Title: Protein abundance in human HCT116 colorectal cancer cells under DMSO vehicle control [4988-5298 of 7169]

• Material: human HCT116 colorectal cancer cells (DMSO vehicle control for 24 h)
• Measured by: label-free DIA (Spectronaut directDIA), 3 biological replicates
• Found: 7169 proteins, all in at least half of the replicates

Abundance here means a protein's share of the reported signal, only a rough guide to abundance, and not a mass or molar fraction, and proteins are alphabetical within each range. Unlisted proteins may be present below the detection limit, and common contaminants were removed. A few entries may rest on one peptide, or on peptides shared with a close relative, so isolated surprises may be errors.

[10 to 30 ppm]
AACS [Q86V21]; ACOX3 [O15254]; ACTR5 [Q9H9F9]; ADGRE5 [P48960]; ALDH3B1 [P43353]; ALG6 [Q9Y672]; ALKBH2 [Q6NS38]; AMMECR1L [Q6DCA0]; AMZ2 [Q86W34]; ANAPC16 [Q96DE5]; ANKRD46 [Q86W74]; ANKZF1 [Q9H8Y5]; ANO1 [Q5XXA6]; ARFGEF1 [Q9Y6D6]; ARHGAP10 [A1A4S6]; ARHGAP35 [Q9NRY4]; ARK2N [Q96B23]; ARL14EP [Q8N8R7]; ARL15 [Q9NXU5]; ARL5B [Q96KC2]; ARRB2 [P32121].
ATG13 [O75143]; ATP5IF1 [Q9UII2]; ATRIP [Q8WXE1]; ATRX [P46100]; BCKDK [O14874]; BCL2L12 [Q9HB09]; BEND3 [Q5T5X7]; BNIP2 [Q12982]; BRD7 [Q9NPI1]; BTBD2 [Q9BX70]; C1GALT1 [Q9NS00]; C1GALT1C1 [Q96EU7]; C1orf52 [Q8N6N3]; C2CD5 [Q86YS7]; C4orf33 [Q8N1A6]; C6orf120 [Q7Z4R8]; C9orf78 [Q9NZ63]; CAMSAP1 [Q5T5Y3]; CAMSAP2 [Q08AD1]; CARNMT1 [Q8N4J0]; CC2D1B [Q5T0F9].
CCDC59 [Q9P031]; CCNC [P24863]; CCND1 [P24385]; CDK12 [Q9NYV4]; CDK16 [Q00536]; CDK8 [P49336]; CDS2 [O95674]; CEMIP2 [Q9UHN6]; CENPS [Q8N2Z9]; CEP76 [Q8TAP6]; CHAF1A [Q13111]; CHKA [P35790]; CLDN7 [O95471]; CNNM2 [Q9H8M5]; CNOT6 [Q9ULM6]; COA1 [Q9GZY4]; COL6A1 [P12109]; COQ5 [Q5HYK3]; COQ7 [Q99807]; COQ8B [Q96D53]; CORO7 [P57737].
CPA4 [Q9UI42]; CRYZL1 [O95825]; CWC27 [Q6UX04]; CYFIP2 [Q96F07]; CYRIA [Q9H0Q0]; DCAF11 [Q8TEB1]; DCAKD [Q8WVC6]; DDR1 [Q08345]; DECR2 [Q9NUI1]; DENND6A [Q8IWF6]; DGKZ [Q13574]; DGUOK [Q16854]; DHTKD1 [Q96HY7]; DNAJB2 [P25686]; DNAJC30 [Q96LL9]; DNAJC5 [Q9H3Z4]; DNLZ [Q5SXM8]; DPY30 [Q9C005]; DYM [Q7RTS9]; E2F4 [Q16254]; EGFL7 [Q9UHF1].
EHBP1 [Q8NDI1]; EPN2 [O95208]; ERCC1 [P07992]; EZH2 [Q15910]; FADD [Q13158]; FAM177A1 [Q8N128]; FARS2 [O95363]; FAT3 [Q8TDW7]; FER [P16591]; FHIT [P49789]; FHL1 [Q13642]; FITM2 [Q8N6M3]; FOXJ2 [Q9P0K8]; FRMD8 [Q9BZ67]; GALNT5 [Q7Z7M9]; GGA1 [Q9UJY5]; GMNN [O75496]; GOLGA1 [Q92805]; GPRIN1 [Q7Z2K8]; GRB7 [Q14451]; GRIPAP1 [Q4V328].
GRN [P28799]; GSTCD [Q8NEC7]; GTPBP8 [Q8N3Z3]; GUSB [P08236]; H3-3A [P84243]; H3C1 [P68431]; HACD2 [Q6Y1H2]; HAUS3 [Q68CZ6]; HAUS8 [Q9BT25]; HDAC3 [O15379]; HELZ [P42694]; HERC1 [Q15751]; HFE [Q30201]; HIP1 [O00291]; HOMER3 [Q9NSC5]; HPS3 [Q969F9]; HSD17B7 [P56937]; HTT [P42858]; IMPA2 [O14732]; ING3 [Q9NXR8]; INSR [P06213].
IQSEC1 [Q6DN90]; ISCA1 [Q9BUE6]; ITFG1 [Q8TB96]; ITPR2 [Q14571]; JMJD1C [Q15652]; KCTD5 [Q9NXV2]; KDF1 [Q8NAX2]; KDM1B [Q8NB78]; KHDRBS3 [O75525]; KIAA0930 [Q6ICG6]; KIF15 [Q9NS87]; KIFAP3 [Q92845]; KLHL11 [Q9NVR0]; KNSTRN [Q9Y448]; LAMC1 [P11047]; LMBR1 [Q8WVP7]; LRRC8B [Q6P9F7]; LRRC8C [Q8TDW0]; LTBP3 [Q9NS15]; MAGED1 [Q9Y5V3]; MAN2B1 [O00754].
MAP4K5 [Q9Y4K4]; MAPK6 [Q16659]; MED15 [Q96RN5]; MED4 [Q9NPJ6]; MED8 [Q96G25]; METTL17 [Q9H7H0]; MFSD6 [Q6ZSS7]; MICU2 [Q8IYU8]; MIS12 [Q9H081]; MLKL [Q8NB16]; MPHOSPH8 [Q99549]; MPP1 [Q00013]; MRPL42 [Q9Y6G3]; MRPS18B [Q9Y676]; MSI1 [O43347]; MTFMT [Q96DP5]; MTMR2 [Q13614]; MVB12A [Q96EY5]; MYO10 [Q9HD67]; MYO19 [Q96H55]; NACC2 [Q96BF6].
NAF1 [Q96HR8]; NCOA2 [Q15596]; NDRG2 [Q9UN36]; NDUFB7 [P17568]; NENF [Q9UMX5]; NHSL3 [Q9P206]; NOMO1 [Q15155]; NPHP4 [O75161]; NR2F1 [P10589]; NSD2 [O96028]; NUB1 [Q9Y5A7]; OMP [P47874]; OTUD7A [Q8TE49]; P3H3 [Q8IVL6]; P4HTM [Q9NXG6]; PAAT [Q9H8K7]; PAFAH2 [Q99487]; PANK2 [Q9BZ23]; PAPOLG [Q9BWT3]; PARG [Q86W56]; PDLIM2 [Q96JY6].
PHACTR4 [Q8IZ21]; PIGG [Q5H8A4]; PLD2 [O14939]; PLGRKT [Q9HBL7]; PNPLA2 [Q96AD5]; POGLUT1 [Q8NBL1]; POMK [Q9H5K3]; PPIC [P45877]; PPIL2 [Q13356]; PPOX [P50336]; PPP1R18 [Q6NYC8]; PPP3CB [P16298]; PRKCI [P41743]; PROM1 [O43490]; PRXL2B [A0A0A0MRV4]; PSD4 [Q8NDX1]; PTGR3 [Q8N4Q0]; RAB2B [Q8WUD1]; RABL2A/RABL2B [Q9UBK7]; RAD54L2 [Q9Y4B4]; RAF1 [P04049].
RALGAPB [Q86X10]; RANBP6 [O60518]; RBCK1 [Q9BYM8]; RBSN [Q9H1K0]; RFTN1 [Q14699]; RFX1 [P22670]; RHOBTB3 [O94955]; RMC1 [Q96DM3]; RNF114 [Q9Y508]; RNF123 [Q5XPI4]; RNF5 [Q99942]; RNPEPL1 [Q9HAU8]; RUNDC1 [Q96C34]; RXRB [P28702]; SASS6 [Q6UVJ0]; SCAF1 [Q9H7N4]; SCAF11 [Q99590]; SEC14L2 [O76054]; SELENOH [Q8IZQ5]; SEMA3B [Q13214]; SHCBP1 [Q8NEM2].
SIRT6 [Q8N6T7]; SKA1 [Q96BD8]; SLC25A43 [Q8WUT9]; SLC26A6 [Q9BXS9]; SLC35A1 [P78382]; SLC35B1 [P78383]; SLC39A10 [Q9ULF5]; SLMAP [Q14BN4]; SMAGP [Q0VAQ4]; SMIM13 [P0DJ93]; SMIM7 [Q9BQ49]; SORL1 [Q92673]; SORT1 [Q99523]; SPATA20 [Q8TB22]; SRA1 [Q9HD15]; SRR [Q9GZT4]; SSH1 [Q8WYL5]; SSH3 [Q8TE77]; SSNA1 [O43805]; STARD7 [Q9NQZ5]; STAT2 [P52630].
STEAP3 [Q658P3]; SUDS3 [Q9H7L9]; SUPT7L [O94864]; SUSD2 [Q9UGT4]; SYNGR1 [O43759]; TAF1 [P21675]; TAF1A [Q15573]; TAF6L [Q9Y6J9]; TANC1 [Q9C0D5]; TBC1D20 [Q96BZ9]; TEFM [Q96QE5]; TEX30 [Q5JUR7]; TFDP1 [Q14186]; TGFB1 [P01137]; THYN1 [Q9P016]; TIAM1 [Q13009]; TIFA [Q96CG3]; TIMM29 [Q9BSF4]; TJP3 [O95049]; TMEM237 [Q96Q45]; TMEM259 [Q4ZIN3].
TMEM51 [Q9NW97]; TNK1 [Q13470]; TOM1L2 [Q6ZVM7]; TONSL [Q96HA7]; TOR1A [O14656]; TOR1B [O14657]; TRAPPC1 [Q9Y5R8]; TRIM24 [O15164]; TRIM5 [Q9C035]; TRMT10A [Q8TBZ6]; TSEN34 [Q9BSV6]; TSR2 [Q969E8]; TTC38 [Q5R3I4]; TUT7 [Q5VYS8]; TXNRD2 [Q9NNW7]; UAP1L1 [Q3KQV9]; UBR3 [Q6ZT12]; UBTD2 [Q8WUN7]; UNC5B [Q8IZJ1]; UQCC4 [Q4G0I0]; UQCC6 [Q69YU5].
USP4 [Q13107]; VIPAS39 [Q9H9C1]; WASF1 [Q92558]; WDCP [Q9H6R7]; WIPI2 [Q9Y4P8]; ZBTB2 [Q8N680]; ZC3H13 [Q5T200]; ZCRB1 [Q8TBF4]; ZDHHC2 [Q9UIJ5]; ZFC3H1 [O60293]; ZFP36L1 [Q07352]; ZNF131 [P52739]; ZNF347 [Q96SE7]; ZNF451 [Q9Y4E5]; ZNF668 [Q96K58]; ZNG1B [Q8IUF1]; ZNHIT2 [Q9UHR6].